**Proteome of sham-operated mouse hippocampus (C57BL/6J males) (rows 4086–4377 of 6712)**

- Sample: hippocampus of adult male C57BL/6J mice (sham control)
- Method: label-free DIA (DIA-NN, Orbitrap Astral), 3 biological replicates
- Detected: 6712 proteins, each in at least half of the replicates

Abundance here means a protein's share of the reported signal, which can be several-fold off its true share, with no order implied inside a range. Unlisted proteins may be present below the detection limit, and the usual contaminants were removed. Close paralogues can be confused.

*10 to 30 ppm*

- Aagab
- Aatk
- Abcb1a
- Abcc1
- Abcf3
- Abhd3
- Acsl5
- Adgrg1
- Agps
- Akap8
- Aldh1a2
- Ankrd17
- Ankrd46
- Anks1a
- Ap3b1
- Ap4e1
- Aqr
- Arap2
- Arhgef1
- Arid1b
- Arpp19
- Atg101
- Atp11c
- Atrn
- AW551984
- Bag1
- Banf1
- Bcap29
- Bet1l
- Bgn
- C1ql3
- Cabp1
- Ccdc88a
- Cd2bp2
- Cdc23
- Cdc42ep1
- Cds1
- Cfh
- Chat
- Clcn3
- Clcn4
- Clcn6
- Cnot3
- Cnst
- Cntn4
- Commd10
- Commd4
- Cpne8
- Creb1
- Csk
- Cstf3
- Ctsz
- Cwc27
- Cyp2j9
- D3Ertd751e
- Dab1
- Dcun1d2
- Dcun1d3
- Ddn
- Dennd11
- Des
- Dhcr24
- Dhx29
- Dop1b
- Dph2
- Dsp
- Dusp28
- Dvl1
- Dvl3
- Dzank1
- Efnb1
- Elac1
- Elfn1
- Elp2
- Ephb3
- Erlec1
- Erlin1
- Fbln5
- Fbxl18
- Fcho2
- Fgfr1op2
- Foxg1
- Frmd4a
- Fundc1
- Fxr2
- Gab1
- Gabra2
- Gabra3
- Gadd45gip1
- Galc
- Galm
- Galnt17
- Gbf1
- Gfra2
- Gm5124
- Golt1b
- Gosr2
- Gpaa1
- Gpc5
- Grid1
- Grsf1
- Gtpbp3
- Gys1
- H1f10
- Hap1
- Hars2
- Hbb-bh1
- Hdac4
- Heatr5b
- Hectd1
- Herc1
- Ids
- Ighg1
- Ighm
- Igsf9b
- Ilkap
- Impdh1
- Insr
- Ipo11
- Irf2bpl
- Isg15
- Itga6
- Itgam
- Itpkc
- Jakmip3
- Kcna6
- Kcnb1
- Kdm1a
- Kif16b
- Lamb1
- Lmbrd2
- Lpp
- Lrfn3
- Lrrn1
- Lsm14a
- Lum
- Mapk8ip1
- Mars2
- Mbd3
- Mblac1
- Mgrn1
- Mib1
- Miga2
- Mipep
- Mmgt1
- Morn4
- Mpv17
- Mrpl19
- Mrpl3
- Mrpl4
- Mrpl46
- Mrpl55
- Mrps15
- Mrps17
- Mrps21
- Mrps26
- Mrps28
- Mrps35
- Mrps7
- Msto1
- Mta1
- Mtrex
- Myo1c
- Naa50
- Naaa
- Nbas
- Nek7
- Nipa1
- Nkiras1
- Nlrc3
- Nqo2
- Ntng2
- Nudt16
- Nup133
- Nup153
- Nup205
- Nup214
- Nup58
- Ogfrl1
- Peak1
- Pex11b
- Pex5
- Pgap1
- Phka1
- Phka2
- Pih1d1
- Pikfyve
- Pitpnm3
- Plppr3
- Polr2b
- Polr2i
- Ppip5k1
- Ppox
- Ppp1r3f
- Ppp2r2c
- Prkab2
- Prmt7
- Prp4k
- Prpf40a
- Psd2
- Psen1
- Psmg2
- Rab28
- Rabac1
- Rabepk
- Rap2c
- Rapgef1
- Rassf2
- Rbm10
- Rbm15
- Rbsn
- Reep1
- Rgs17
- Rnf123
- RO60
- Rpa3
- Rps6kc1
- Rtn4ip1
- Rwdd1
- S100a10
- S100a11
- Scg3
- Scrn2
- Sdf4
- Sdk2
- Sec61a2
- Selenom
- Sema4f
- Senp7
- Serpinf2
- Serpini1
- Shtn1
- Sipa1l3
- Slc2a13
- Slc4a3
- Slc9a7
- Slitrk5
- Snx14
- Snx18
- Sos1
- Sparc
- Sqor
- Srsf9
- Ssu72
- Stam2
- Stard10
- Stk11
- Syt11
- Tbc1d19
- Tbc1d22a
- Tbc1d8b
- Tbca
- Tbk1
- Tbl2
- Tenm1
- Tfip11
- Thoc1
- Tmed4
- Tmem119
- Tmem132a
- Tmem143
- Tmem258
- Tmem9b
- Tmt1a
- Tomm5
- Trappc2
- Tsc22d1
- Tssc4
- Tstd3
- Txndc15
- Tyw5
- Ube2a
- Ubr3
- Ubxn2b
- Umps
- Upf2
- Usp31
- Uvrag
- Vps13d
- Vps8
- Washc4
- Wdr11
- Wdr41
- Xpot
- Yars2
- Ylpm1
- Zbtb8os
- Zc3h7a
- Znfx1
- Zranb2
- Zswim8
- Zzef1